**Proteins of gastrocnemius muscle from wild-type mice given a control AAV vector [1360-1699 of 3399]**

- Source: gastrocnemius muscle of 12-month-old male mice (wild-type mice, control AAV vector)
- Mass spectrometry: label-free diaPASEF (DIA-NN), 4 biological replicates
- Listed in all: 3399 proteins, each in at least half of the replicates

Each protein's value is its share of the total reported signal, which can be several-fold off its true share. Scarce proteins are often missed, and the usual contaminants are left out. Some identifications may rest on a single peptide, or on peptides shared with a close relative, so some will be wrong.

Dohh: 60 ppm; Lrrc47: 59 ppm; Ankrd2: 59 ppm; mt-Co3: 59 ppm; Tom1: 59 ppm; Rbm8a: 59 ppm; Pdcd5: 59 ppm; Sec23a: 59 ppm; Comt: 59 ppm; Aldh4a1: 59 ppm; Epm2aip1: 59 ppm; Prpsap2/Prpsap1: 59 ppm; Ppme1: 59 ppm; Pdk1: 59 ppm; Apeh: 59 ppm; Amy1: 59 ppm.
Cops4: 59 ppm; Mrps34: 59 ppm; Actr3: 59 ppm; Cyp27a1: 59 ppm; Clybl: 59 ppm; Srpra: 59 ppm; Asah1: 58 ppm; Tomm40: 58 ppm; Lyrm4: 58 ppm; Tubb3: 58 ppm; Dnm2: 58 ppm; Cbr2: 58 ppm; Fam98b: 58 ppm; Eepd1: 58 ppm; Ccdc124: 58 ppm; Btf3l4: 58 ppm.
Cpox: 58 ppm; Epb41: 58 ppm; Sts: 58 ppm; Kif1b: 58 ppm; Cct3: 58 ppm; Sfpq: 57 ppm; Mrpl4: 57 ppm; Anxa4: 57 ppm; Nsf: 57 ppm; Eif4h: 57 ppm; Bckdha: 57 ppm; Gcdh: 57 ppm; Gstm4: 57 ppm; Ppp3r1: 57 ppm; Fabp5: 57 ppm; S100a6: 57 ppm.
Pfkfb1: 57 ppm; Gpt: 57 ppm; Sgcd: 57 ppm; St13: 57 ppm; Pbk: 57 ppm, detected in 3 of 4; Dnase1l1: 57 ppm; Ap2a1/Ap2a2: 57 ppm; Gphn: 57 ppm; Ckb: 56 ppm; Pdlim1: 56 ppm; Mat2b: 56 ppm; Fxn: 56 ppm; Sntb1: 56 ppm; Clcn1: 56 ppm; Usp47: 56 ppm; Cluh: 56 ppm.
Dlg1: 56 ppm; Ntmt1: 56 ppm; Serpinf2: 56 ppm; Csnk2a1: 56 ppm; Ppm1a: 56 ppm; Pcyt2: 56 ppm; Dpp3: 56 ppm; Plcd4: 55 ppm; Ppif: 55 ppm, detected in 3 of 4; Lgals3: 55 ppm; Mrpl47: 55 ppm; Tmx1: 55 ppm; Mlip: 55 ppm; Reep1: 55 ppm; Txndc5: 55 ppm; Rap1a/Rap1b: 55 ppm.
Rpl13a: 55 ppm; Cisd2: 55 ppm; Apmap: 55 ppm; Sfxn3: 55 ppm; Gstt1: 55 ppm; Eif3h: 55 ppm; Smyd5: 55 ppm; Ptpn11: 55 ppm; Snx2: 54 ppm; Cdipt: 54 ppm; Tmem143: 54 ppm; Pacsin2: 54 ppm; Smoc2: 54 ppm; Afg3l2: 54 ppm; Tubb6/Tubb3: 54 ppm; Gfer: 54 ppm.
Pon2: 54 ppm; Tpd52l2: 54 ppm; Ppid: 54 ppm; Usp24: 54 ppm; Copa: 54 ppm; Nif3l1: 54 ppm; Hspa12b: 54 ppm; Ccdc47: 54 ppm; Cyth1: 54 ppm; Rras: 54 ppm; Upf1: 54 ppm; Hnrnpl: 54 ppm; Cenpv: 53 ppm; Tlcd4: 53 ppm; Tubb2a/Tubb2b: 53 ppm; Naxd: 53 ppm.
Ktn1: 53 ppm; Kera: 53 ppm; Nedd8: 53 ppm; Mtfp1: 53 ppm; Svil: 53 ppm; Grpel1: 53 ppm; Paox: 53 ppm, detected in 3 of 4; Dstn: 52 ppm; Lpcat3: 52 ppm; Rpl18: 52 ppm; Fem1aa: 52 ppm; Psmb3: 52 ppm; Etf1: 52 ppm; Emc3: 52 ppm; Rpl35: 52 ppm; Sorbs3: 52 ppm.
Pcbp2: 52 ppm; Rpl28: 52 ppm; Apip: 52 ppm; Tmx3: 52 ppm; Pip4k2b: 52 ppm; Mrpl45: 52 ppm; Nudt2: 52 ppm; Tgfbi: 51 ppm; Adck1: 51 ppm; Rcc1: 51 ppm; Eif4g2: 51 ppm; Mtatp8: 51 ppm; Rnf123: 51 ppm; Map2k1/Map2k2: 51 ppm; Kcnj11: 51 ppm; Uros: 51 ppm.
Ppp5c: 51 ppm; Mrpl38: 51 ppm; Ctbp1: 51 ppm; Carns1: 51 ppm; Mlf2: 51 ppm; Nceh1: 51 ppm; Atp2b1: 51 ppm; P01864 (Ig gamma-2A chain C region secreted form): 51 ppm; Dcaf11: 50 ppm; Paics: 50 ppm; Eif5: 50 ppm; Prkcq: 50 ppm; Map1lc3b: 50 ppm; Armc1: 50 ppm; Rps6ka3: 50 ppm; Spag9: 50 ppm.
Kyat3: 50 ppm; Tsn: 50 ppm; Trim54: 50 ppm; Acad8: 50 ppm; Lamtor3: 49 ppm; Rab35: 49 ppm; Prkag3: 49 ppm; Sec13: 49 ppm; Cav2: 49 ppm; Mgll: 49 ppm; Plin3: 49 ppm; Steap3: 49 ppm; Bckdhb: 49 ppm; Ace: 49 ppm; Timm50: 49 ppm; Clpb: 49 ppm.
Slc44a2: 49 ppm; Lsm14a: 49 ppm; Ghitm: 49 ppm; Por: 48 ppm; Usp2: 48 ppm; Ndufaf5: 48 ppm; Fnta: 48 ppm; Prkcb: 48 ppm; Lnpep: 48 ppm; Atp13a1: 48 ppm; Uchl1: 48 ppm; Plgrkt: 48 ppm; Cox6a1: 48 ppm; Tmem161a: 48 ppm; Timm8a1: 48 ppm; Fam210a: 48 ppm.
Popdc1: 48 ppm; Mrpl33: 48 ppm; Cdnf: 47 ppm; Mrpl12: 47 ppm; Gna13: 47 ppm; Fasn: 47 ppm; Nexn: 47 ppm; Slc3a2: 47 ppm; Ier3ip1: 47 ppm, detected in 3 of 4; Lamp1: 47 ppm; Gls: 47 ppm; Pitpnb: 47 ppm; Pfdn6: 47 ppm; Scarb2: 47 ppm; Ablim2: 47 ppm; Bnip3: 47 ppm.
Tmed2: 47 ppm; Scn1b: 47 ppm; Nek9: 47 ppm; Ago2: 46 ppm; Myl9: 46 ppm, detected in 3 of 4; Atp6v1b2: 46 ppm; Tbca: 46 ppm; Jagn1: 46 ppm; Dcaf6: 46 ppm; Kcnma1: 46 ppm; Srprb: 46 ppm; Khdrbs1: 46 ppm; Mag: 46 ppm; Pgrmc2: 46 ppm; Arf2: 46 ppm; Ehd4: 46 ppm.
Scn1a/Scn4a: 46 ppm; Col4a2: 46 ppm; Ubxn6: 46 ppm; Rbp4: 46 ppm; Slc25a42: 45 ppm; Npl: 45 ppm; Rps6kb2: 45 ppm; Ate1: 45 ppm; Mcat: 45 ppm; Trappc3: 45 ppm; Sec61a2: 45 ppm; Sec22b: 45 ppm; Thnsl2: 45 ppm; Nubpl: 45 ppm; Ddx19a: 45 ppm; Eci2: 45 ppm.
Dcaf8: 45 ppm; Scn4b: 45 ppm, detected in 2 of 4; Neu2: 45 ppm; Foxk1: 45 ppm, detected in 3 of 4; Pea15: 45 ppm; Mydgf: 45 ppm; Tbc1d1: 45 ppm; Srsf7: 45 ppm; Ufc1: 44 ppm; Pdap1: 44 ppm; Cnih4: 44 ppm; Mcee: 44 ppm; Atl3: 44 ppm; Cnpy2: 44 ppm; Eef2k: 44 ppm; Rac1: 44 ppm.
Rer1: 44 ppm; Capg: 44 ppm; Hsdl2: 44 ppm; Poldip2: 44 ppm; Mrps22: 44 ppm; Psme1: 44 ppm; Sspn: 44 ppm; Chordc1: 44 ppm; Hmcn2: 44 ppm; Selenow: 44 ppm; Scn4a: 44 ppm; Nrbp1: 44 ppm; Itpa: 43 ppm; Ppp2r5a: 43 ppm; Mtdh: 43 ppm; Cnp: 43 ppm.
Aspa: 43 ppm; Rnf114: 43 ppm; Naa50: 43 ppm; Galt: 43 ppm, detected in 3 of 4; Cyrib: 43 ppm; Bax: 43 ppm; Pin1: 43 ppm; Uqcr11: 43 ppm, detected in 2 of 4; Mdp1: 43 ppm; Ube2o: 43 ppm; Perm1: 43 ppm; Retreg1: 43 ppm; Mrpl17: 43 ppm; Sepsecs: 43 ppm; Tbc1d17: 43 ppm; Dip2b: 43 ppm, detected in 3 of 4.
Rdh14: 43 ppm; Parp1: 43 ppm; Abhd12: 43 ppm; Postn: 43 ppm; Lman2: 42 ppm; F2: 42 ppm; Anxa1: 42 ppm; Phykpl: 42 ppm; Srsf3: 42 ppm; Dnm1/Dnm2/Dnm3: 42 ppm; Fbl: 42 ppm; Lars1: 42 ppm; Vps36: 42 ppm; Acad11: 42 ppm; Tomm70: 42 ppm; Rps21: 42 ppm.
Fus: 42 ppm; Ube2h: 42 ppm; Pdia6: 42 ppm; Nomo1: 42 ppm; Pgm5: 42 ppm; Ubac1: 42 ppm; Sult1a1: 42 ppm; Rap1gds1: 41 ppm; Carhsp1: 41 ppm; Tfrc: 41 ppm; Rcan1: 41 ppm; Popdc2: 41 ppm; Gpam: 41 ppm; Tspan8: 41 ppm, detected in 3 of 4; Atxn2: 41 ppm; Col12a1: 41 ppm.
Sod3: 41 ppm; Psmb7: 41 ppm; Dcun1d1: 41 ppm; Plpp1: 41 ppm; Slc12a2: 41 ppm; Cygb: 41 ppm; Prkcsh: 41 ppm; Rpa1: 41 ppm; Sfn/Ywhag/Ywhae/…: 41 ppm, detected in 3 of 4; Vtn: 41 ppm; Lypla2: 41 ppm; Alpl: 41 ppm; Lrrc59: 41 ppm; Emd: 41 ppm; Gnpda1: 41 ppm; Csrp3: 41 ppm.
Rps15: 41 ppm; Tom1l2: 41 ppm; Gnai2: 41 ppm; Sumo1: 40 ppm, detected in 3 of 4.